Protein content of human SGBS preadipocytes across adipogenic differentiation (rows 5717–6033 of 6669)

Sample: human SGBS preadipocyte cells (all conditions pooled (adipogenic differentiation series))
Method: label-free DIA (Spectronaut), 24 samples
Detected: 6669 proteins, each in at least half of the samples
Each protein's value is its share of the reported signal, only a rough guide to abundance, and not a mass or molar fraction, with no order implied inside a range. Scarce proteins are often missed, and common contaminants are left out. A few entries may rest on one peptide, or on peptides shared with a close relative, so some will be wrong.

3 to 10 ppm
symbol	protein_id	description
ABI3BP	Q7Z7G0	Target of Nesh-SH3
ABL1	P00519	Tyrosine-protein kinase ABL1
ACHE	P22303	Acetylcholinesterase
ADAMTS15	Q8TE58	A disintegrin and metalloproteinase with thrombospondin motifs 15
ADAMTS5	Q9UNA0	A disintegrin and metalloproteinase with thrombospondin motifs 5
AFTPH	Q6ULP2	Aftiphilin
AGAP1	Q9UPQ3	Arf-GAP with GTPase, ANK repeat and PH domain-containing protein 1
AHCYL2	Q96HN2	Adenosylhomocysteinase 3
AKAP11	Q9UKA4	A-kinase anchor protein 11
AKAP17A	Q02040	A-kinase anchor protein 17A
ALG3	Q92685	Dol-P-Man:Man(5)GlcNAc(2)-PP-Dol alpha-1,3-mannosyltransferase
ALPL	P05186	Alkaline phosphatase, tissue-nonspecific isozyme
ANGEL2	Q5VTE6	Protein angel homolog 2
ANKRD16	Q6P6B7	Ankyrin repeat domain-containing protein 16
ANKRD28	O15084	Serine/threonine-protein phosphatase 6 regulatory ankyrin repeat subunit A
AP1AR	Q63HQ0	AP-1 complex-associated regulatory protein
AP5S1	Q9NUS5	AP-5 complex subunit sigma-1
APBB2	Q92870	Amyloid beta precursor protein binding family B member 2
ARHGAP12	Q8IWW6	Rho GTPase-activating protein 12
ARHGAP29	Q52LW3	Rho GTPase-activating protein 29
ARHGDIB	P52566	Rho GDP-dissociation inhibitor 2
ARID1A	O14497	AT-rich interactive domain-containing protein 1A
ARID2	Q68CP9	AT-rich interactive domain-containing protein 2
ARL6	Q9H0F7	ADP-ribosylation factor-like protein 6
ASF1A	Q9Y294	Histone chaperone ASF1A
ATP9B	O43861	Probable phospholipid-transporting ATPase IIB
BAG1	Q99933	BAG family molecular chaperone regulator 1
BAIAP2	Q9UQB8	BAR/IMD domain-containing adapter protein 2
BBS1	Q8NFJ9	BBSome complex member BBS1
BCAM	P50895	Basal cell adhesion molecule
BCAR3	O75815	Breast cancer anti-estrogen resistance protein 3
BMP2K	Q9NSY1	BMP-2-inducible protein kinase
BNIP2	Q12982	BCL2/adenovirus E1B 19 kDa protein-interacting protein 2
BRD9	Q9H8M2	Bromodomain-containing protein 9
C1orf122	Q6ZSJ8	Uncharacterized protein C1orf122
C2CD2L	O14523	Phospholipid transfer protein C2CD2L
C2orf88	Q9BSF0	Small membrane A-kinase anchor protein
C6orf47	O95873	Uncharacterized protein C6orf47
C6orf89	Q6UWU4	Bombesin receptor-activated protein C6orf89
C9orf78	Q9NZ63	Splicing factor C9orf78
CA3	P07451	Carbonic anhydrase 3
CARD6	Q9BX69	Caspase recruitment domain-containing protein 6
CARNMT1	Q8N4J0	Carnosine N-methyltransferase
CBLL1	Q75N03	E3 ubiquitin-protein ligase Hakai
CCNDBP1	O95273	Cyclin-D1-binding protein 1
CCNL1	Q9UK58	Cyclin-L1
CD14	P08571	Monocyte differentiation antigen CD14
CDK2	P24941	Cyclin-dependent kinase 2
CDKAL1	Q5VV42	Threonylcarbamoyladenosine tRNA methylthiotransferase
CDKN2AIP	Q9NXV6	CDKN2A-interacting protein
CELF2	O95319	CUGBP Elav-like family member 2
CEP41	Q9BYV8	Centrosomal protein of 41 kDa
CETN2	P41208	Centrin-2
CFAP97	Q9P2B7	Cilia- and flagella-associated protein 97
CIBAR1	A1XBS5	CBY1-interacting BAR domain-containing protein 1
CLDN11	O75508	Claudin-11
CMC1	Q7Z7K0	COX assembly mitochondrial protein homolog
COBLL1	Q53SF7	Cordon-bleu protein-like 1
COL28A1	Q2UY09	Collagen alpha-1(XXVIII) chain
COLEC12	Q5KU26	Collectin-12
COMTD1	Q86VU5	Catechol O-methyltransferase domain-containing protein 1
CORO2B	Q9UQ03	Coronin-2B
CPEB4	Q17RY0	Cytoplasmic polyadenylation element-binding protein 4
CPNE8	Q86YQ8	Copine-8
CPT1B	Q92523	Carnitine O-palmitoyltransferase 1, muscle isoform
CSNK1D	P48730	Casein kinase I isoform delta
DCAF5	Q96JK2	DDB1- and CUL4-associated factor 5
DCBLD2	Q96PD2	Discoidin, CUB and LCCL domain-containing protein 2
DDO	Q99489	D-aspartate oxidase
DDX51	Q8N8A6	ATP-dependent RNA helicase DDX51
DENND10	Q8TCE6	DENN domain-containing protein 10
DGKQ	P52824	Diacylglycerol kinase theta
DMAP1	Q9NPF5	DNA methyltransferase 1-associated protein 1
DNM1	Q05193	Dynamin-1
DNMT1	P26358	DNA (cytosine-5)-methyltransferase 1
DOCK9	Q9BZ29	Dedicator of cytokinesis protein 9
DTNB	O60941	Dystrobrevin beta
DUS2	Q9NX74	tRNA-dihydrouridine(20) synthase [NAD(P)+]-like
E2F4	Q16254	Transcription factor E2F4
EBF1	Q9UH73	Transcription factor COE1
EFCAB14	O75071	EF-hand calcium-binding domain-containing protein 14
ELOA	Q14241	Elongin-A
ENSEMBL:ENSBTAP00000037665	ENSEMBL:ENSBTAP00000037665	taurus) similar to Pregnancy zone protein, partial
ENTPD6	O75354	Ectonucleoside triphosphate diphosphohydrolase 6
EPB41L5	Q9HCM4	Band 4.1-like protein 5
EPPK1	P58107	Epiplakin
ETFRF1	Q6IPR1	Electron transfer flavoprotein regulatory factor 1
EVI5	O60447	Ecotropic viral integration site 5 protein homolog
EXOSC8	Q96B26	Exosome complex component RRP43
FAM13A	O94988	Protein FAM13A
FCHSD1	Q86WN1	F-BAR and double SH3 domains protein 1
FCSK	Q8N0W3	L-fucose kinase
FLCN	Q8NFG4	Folliculin
FNBP1	Q96RU3	Formin-binding protein 1
FNBP1L	Q5T0N5	Formin-binding protein 1-like
FPGS	Q05932	Folylpolyglutamate synthase, mitochondrial
GCA	P28676	Grancalcin
GINS3	Q9BRX5	DNA replication complex GINS protein PSF3
GLCE	O94923	D-glucuronyl C5-epimerase
GLYR1	Q49A26	Cytokine-like nuclear factor N-PAC
GPALPP1	Q8IXQ4	GPALPP motifs-containing protein 1
GPATCH11	Q8N954	G patch domain-containing protein 11
GPATCH8	Q9UKJ3	G patch domain-containing protein 8
GPS2	Q13227	G protein pathway suppressor 2
GRB10	Q13322	Growth factor receptor-bound protein 10
GSTM4	Q03013	Glutathione S-transferase Mu 4
GTF2E1	P29083	General transcription factor IIE subunit 1
GTF2H3	Q13889	General transcription factor IIH subunit 3
GTF3C1	Q12789	General transcription factor 3C polypeptide 1
HAUS1	Q96CS2	HAUS augmin-like complex subunit 1
HAUS4	Q9H6D7	HAUS augmin-like complex subunit 4
HDAC7	Q8WUI4	Histone deacetylase 7
HEATR5B	Q9P2D3	HEAT repeat-containing protein 5B
HEATR6	Q6AI08	HEAT repeat-containing protein 6
HELZ	P42694	Probable helicase with zinc finger domain
HERC2	O95714	E3 ubiquitin-protein ligase HERC2
HERPUD2	Q9BSE4	Homocysteine-responsive endoplasmic reticulum-resident ubiquitin-like domain member 2 protein
HMCES	Q96FZ2	Abasic site processing protein HMCES
HMG20A	Q9NP66	High mobility group protein 20A
HMGA2	F5H2A4	Isoform of P52926, High mobility group protein HMGI-C
HPN	P05981	Serine protease hepsin
IBTK	Q9P2D0	Inhibitor of Bruton tyrosine kinase
IFIT2	P09913	Interferon-induced protein with tetratricopeptide repeats 2
IFT43	Q96FT9	Intraflagellar transport protein 43 homolog
IFT56	A0AVF1	Intraflagellar transport protein 56
IMPA2	O14732	Inositol monophosphatase 2
INA	Q16352	Alpha-internexin
INIP	Q9NRY2	SOSS complex subunit C
INVS	Q9Y283	Inversin
IQGAP3	Q86VI3	Ras GTPase-activating-like protein IQGAP3
IRF9	Q00978	Interferon regulatory factor 9
ISYNA1	Q9NPH2	Inositol-3-phosphate synthase 1
ITFG2	Q969R8	KICSTOR complex protein ITFG2
ITM2C	Q9NQX7	Integral membrane protein 2C
JAK2	O60674	Tyrosine-protein kinase JAK2
JUND	P17535	Transcription factor JunD
KATNB1	Q9BVA0	Katanin p80 WD40 repeat-containing subunit B1
KBTBD11	O94819	Kelch repeat and BTB domain-containing protein 11
KCTD5	Q9NXV2	BTB/POZ domain-containing protein KCTD5
KCTD9	Q7L273	BTB/POZ domain-containing protein KCTD9
KDM3B	Q7LBC6	Lysine-specific demethylase 3B
KIAA0319L	Q8IZA0	Dyslexia-associated protein KIAA0319-like protein
KIAA0513	O60268	Uncharacterized protein KIAA0513
KIAA1191	Q96A73	Putative monooxygenase p33MONOX
KIF3B	O15066	Kinesin-like protein KIF3B
LAMA5	O15230	Laminin subunit alpha-5
LDLRAP1	Q5SW96	Low density lipoprotein receptor adapter protein 1
LIMK1	P53667	LIM domain kinase 1
LMBR1L/LMBR1	Q6UX01	Protein LMBR1L
LRCH1	Q9Y2L9	Leucine-rich repeat and calponin homology domain-containing protein 1
LRRC20	Q8TCA0	Leucine-rich repeat-containing protein 20
LZTR1	Q8N653	Leucine-zipper-like transcriptional regulator 1
MAX	P61244	Protein max
MBTPS1	Q14703	Membrane-bound transcription factor site-1 protease
MCM5	P33992	DNA replication licensing factor MCM5
MCM6	Q14566	DNA replication licensing factor MCM6
MCM7	P33993	DNA replication licensing factor MCM7
MCOLN1	Q9GZU1	Mucolipin-1
MCUB	Q9NWR8	Calcium uniporter regulatory subunit MCUb, mitochondrial
MDFIC	Q9P1T7	MyoD family inhibitor domain-containing protein
MED16	Q9Y2X0	Mediator of RNA polymerase II transcription subunit 16
MED18	Q9BUE0	Mediator of RNA polymerase II transcription subunit 18
MED19	A0JLT2	Mediator of RNA polymerase II transcription subunit 19
MED23	Q9ULK4	Mediator of RNA polymerase II transcription subunit 23
MED27	Q6P2C8	Mediator of RNA polymerase II transcription subunit 27
MED9	Q9NWA0	Mediator of RNA polymerase II transcription subunit 9
MEPCE	Q7L2J0	7SK snRNA methylphosphate capping enzyme
METTL14	Q9HCE5	N(6)-adenosine-methyltransferase non-catalytic subunit METTL14
MGARP	Q8TDB4	Protein MGARP
MICAL3	Q7RTP6	[F-actin]-monooxygenase MICAL3
MINDY1	Q8N5J2	Ubiquitin carboxyl-terminal hydrolase MINDY-1
MMGT1	Q8N4V1	ER membrane protein complex subunit 5
MPHOSPH10	O00566	U3 small nucleolar ribonucleoprotein protein MPP10
MPP7	Q5T2T1	MAGUK p55 subfamily member 7
MSH3	P20585	DNA mismatch repair protein Msh3
MT-ND2	P03891	NADH-ubiquinone oxidoreductase chain 2
MTRR	Q9UBK8	Methionine synthase reductase
MX2	P20592	Interferon-induced GTP-binding protein Mx2
NAAA	Q02083	N-acylethanolamine-hydrolyzing acid amidase
NADK	O95544	NAD kinase
NAF1	Q96HR8	H/ACA ribonucleoprotein complex non-core subunit NAF1
NCKAP1L	P55160	Nck-associated protein 1-like
NDFIP2	Q9NV92	NEDD4 family-interacting protein 2
NDUFA4L2	Q9NRX3	NADH dehydrogenase [ubiquinone] 1 alpha subcomplex subunit 4-like 2
NFATC4	Q14934	Nuclear factor of activated T-cells, cytoplasmic 4
NOL7	Q9UMY1	U3 small nucleolar RNA-associated protein NOL7
NR2F2	P24468	COUP transcription factor 2
NRAC	Q8N912	Nutritionally-regulated adipose and cardiac enriched protein homolog
NSMCE3	Q96MG7	Non-structural maintenance of chromosomes element 3 homolog
NSMCE4A	Q9NXX6	Non-structural maintenance of chromosomes element 4 homolog A
NUB1	Q9Y5A7	NEDD8 ultimate buster 1
OARD1	Q9Y530	ADP-ribose glycohydrolase OARD1
OCC1	Q8TAD7	Overexpressed in colon carcinoma 1 protein
OCIAD2	Q56VL3	OCIA domain-containing protein 2
ORAI1	Q96D31	Calcium release-activated calcium channel protein 1
PCDH7	O60245	Protocadherin-7
PCDHGB5	Q9Y5G0	Protocadherin gamma-B5
PFKFB2	O60825	6-phosphofructo-2-kinase/fructose-2,6-bisphosphatase 2
PHF10	Q8WUB8	PHD finger protein 10
PHLDA2	Q53GA4	Pleckstrin homology-like domain family A member 2
PHLDA3	Q9Y5J5	Pleckstrin homology-like domain family A member 3
PI4K2B	Q8TCG2	Phosphatidylinositol 4-kinase type 2-beta
PIK3CD	O00329	Phosphatidylinositol 4,5-bisphosphate 3-kinase catalytic subunit delta isoform
PIKFYVE	Q9Y2I7	1-phosphatidylinositol 3-phosphate 5-kinase
PKIG	Q9Y2B9	cAMP-dependent protein kinase inhibitor gamma
PLEK	P08567	Pleckstrin
POLR1E	Q9GZS1	DNA-directed RNA polymerase I subunit RPA49
POMGNT1	Q8WZA1	Protein O-linked-mannose beta-1,2-N-acetylglucosaminyltransferase 1
PPAN	Q9NQ55	Suppressor of SWI4 1 homolog
PPHLN1	Q8NEY8	Periphilin-1
PPP1R1B	Q9UD71	Protein phosphatase 1 regulatory subunit 1B
PPP2R5B	Q15173	Serine/threonine-protein phosphatase 2A 56 kDa regulatory subunit beta isoform
PRKAG2	Q9UGJ0	5'-AMP-activated protein kinase subunit gamma-2
PRMT9	Q6P2P2	Protein arginine N-methyltransferase 9
PSD3	Q9NYI0	PH and SEC7 domain-containing protein 3
PTGER3	P43115	Prostaglandin E2 receptor EP3 subtype
PTGR3	Q8N4Q0	Prostaglandin reductase 3
RAB28	P51157	Ras-related protein Rab-28
RAB3B	P20337	Ras-related protein Rab-3B
RABGAP1L	Q5R372	Rab GTPase-activating protein 1-like
RAC2	P15153	Ras-related C3 botulinum toxin substrate 2
RAD21	O60216	Double-strand-break repair protein rad21 homolog
RANBP6	O60518	Ran-binding protein 6
RBM6	P78332	RNA-binding protein 6
RBMS3	Q6XE24	RNA-binding motif, single-stranded-interacting protein 3
RBP1	P09455	Retinol-binding protein 1
RBPJ	Q06330	Recombining binding protein suppressor of hairless
REPS2	Q8NFH8	RalBP1-associated Eps domain-containing protein 2
RFC3	P40938	Replication factor C subunit 3
RIOX1	Q9H6W3	Ribosomal oxygenase 1
RIPK2	O43353	Receptor-interacting serine/threonine-protein kinase 2
RNF150	Q9ULK6	RING finger protein 150
RPUSD3	Q6P087	Mitochondrial mRNA pseudouridine synthase RPUSD3
RRP36	Q96EU6	Ribosomal RNA processing protein 36 homolog
RXRA	P19793	Retinoic acid receptor RXR-alpha
SAMD1	Q6SPF0	Sterile alpha motif domain-containing protein 1
SAP30L	Q9HAJ7	Histone deacetylase complex subunit SAP30L
SCAI	Q8N9R8	Protein SCAI
SDC4	P31431	Syndecan-4
SDCCAG8	Q86SQ7	Serologically defined colon cancer antigen 8
SEC11C	Q9BY50	Signal peptidase complex catalytic subunit SEC11C
SECISBP2L	Q93073	Selenocysteine insertion sequence-binding protein 2-like
SELENOF	O60613	Selenoprotein F
SESN3	P58005	Sestrin-3
SETD2	Q9BYW2	Histone-lysine N-methyltransferase SETD2
SIPA1	Q96FS4	Signal-induced proliferation-associated protein 1
SLC20A1	Q8WUM9	Sodium-dependent phosphate transporter 1
SLC25A17	O43808	Peroxisomal membrane protein PMP34
SLC25A19	Q9HC21	Mitochondrial thiamine pyrophosphate carrier
SLC25A35	Q3KQZ1	Solute carrier family 25 member 35
SLC25A42	Q86VD7	Mitochondrial coenzyme A transporter SLC25A42
SLC66A3	Q8N755	Solute carrier family 66 member 3
SLC6A8	P48029	Sodium- and chloride-dependent creatine transporter 1
SLC9A7	Q96T83	Sodium/hydrogen exchanger 7
SLC9A9	Q8IVB4	Sodium/hydrogen exchanger 9
SLU7	O95391	Pre-mRNA-splicing factor SLU7
SLX9	Q9NSI2	Ribosome biogenesis protein SLX9 homolog
SMARCA4	P51532	SWI/SNF-related matrix-associated actin-dependent regulator of chromatin subfamily A member 4
SMG9	Q9H0W8	Nonsense-mediated mRNA decay factor SMG9
SMYD3	Q9H7B4	Histone-lysine N-methyltransferase SMYD3
SNUPN	O95149	Snurportin-1
SNX13	Q9Y5W8	Sorting nexin-13
SNX19	Q92543	Sorting nexin-19
SPATS2	Q86XZ4	Spermatogenesis-associated serine-rich protein 2
SPEN	Q96T58	Msx2-interacting protein
SPHK2	Q9NRA0	Sphingosine kinase 2
SRPK2	P78362	SRSF protein kinase 2
SUFU	Q9UMX1	Suppressor of fused homolog
SYF2	O95926	Pre-mRNA-splicing factor SYF2
SYNRG	Q9UMZ2	Synergin gamma
TAPBPL	Q9BX59	Tapasin-related protein
TAX1BP1	Q86VP1	Tax1-binding protein 1
TGFBR2	P37173	TGF-beta receptor type-2
TGFBR3	Q03167	Transforming growth factor beta receptor type 3
TM7SF3	Q9NS93	Transmembrane 7 superfamily member 3
TMEM201	Q5SNT2	Transmembrane protein 201
TNRC6B	Q9UPQ9	Trinucleotide repeat-containing gene 6B protein
TRAF6	Q9Y4K3	TNF receptor-associated factor 6
TRIM44	Q96DX7	Tripartite motif-containing protein 44
TRIM47	Q96LD4	E3 ubiquitin-protein ligase TRIM47
TRMT1L	Q7Z2T5	tRNA (guanine(27)-N(2))-dimethyltransferase
TRMT5	Q32P41	tRNA (guanine(37)-N(1))-methyltransferase
TRMT61A	Q96FX7	tRNA (adenine(58)-N(1))-methyltransferase catalytic subunit TRMT61A
TRMT61B	Q9BVS5	tRNA (adenine(58)-N(1))-methyltransferase, mitochondrial
TSR3	Q9UJK0	18S rRNA aminocarboxypropyltransferase
TTC28	Q96AY4	Tetratricopeptide repeat protein 28
TUBB2B	Q9BVA1	Tubulin beta-2B chain
TUBGCP4	Q9UGJ1	Gamma-tubulin complex component 4
TXNDC15	Q96J42	Thioredoxin domain-containing protein 15
TXNRD3	Q86VQ6	Thioredoxin reductase 3
TYW1	Q9NV66	S-adenosyl-L-methionine-dependent tRNA 4-demethylwyosine synthase TYW1
UBAP2	Q5T6F2	Ubiquitin-associated protein 2
UBE2E3	Q969T4	Ubiquitin-conjugating enzyme E2 E3
UBE3B	Q7Z3V4	Ubiquitin-protein ligase E3B
UBR5	O95071	E3 ubiquitin-protein ligase UBR5
URB2	Q14146	Unhealthy ribosome biogenesis protein 2 homolog
USP3	Q9Y6I4	Ubiquitin carboxyl-terminal hydrolase 3
USP40	Q9NVE5	Ubiquitin carboxyl-terminal hydrolase 40
USP6NL	Q92738	USP6 N-terminal-like protein
VANGL1	Q8TAA9	Vang-like protein 1
VPS50	Q96JG6	Syndetin
WAC	Q9BTA9	WW domain-containing adapter protein with coiled-coil
WAPL	Q7Z5K2	Wings apart-like protein homolog
WASH6P	Q9NQA3	WAS protein family homolog 6
WDR47	O94967	WD repeat-containing protein 47
WDR75	Q8IWA0	WD repeat-containing protein 75
YBEY	P58557	Endoribonuclease YbeY
ZBTB7B	O15156	Zinc finger and BTB domain-containing protein 7B
ZC3H11A	O75152	Zinc finger CCCH domain-containing protein 11A
ZC3H18	Q86VM9	Zinc finger CCCH domain-containing protein 18
ZDHHC13	Q8IUH4	Palmitoyltransferase ZDHHC13
ZFAND6	Q6FIF0	AN1-type zinc finger protein 6
ZFP36L1	Q07352	mRNA decay activator protein ZFP36L1
ZNF148	Q9UQR1	Zinc finger protein 148
ZNF330	Q9Y3S2	Zinc finger protein 330
ZNF622	Q969S3	Cytoplasmic 60S subunit biogenesis factor ZNF622
ZNFX1	Q9P2E3	NFX1-type zinc finger-containing protein 1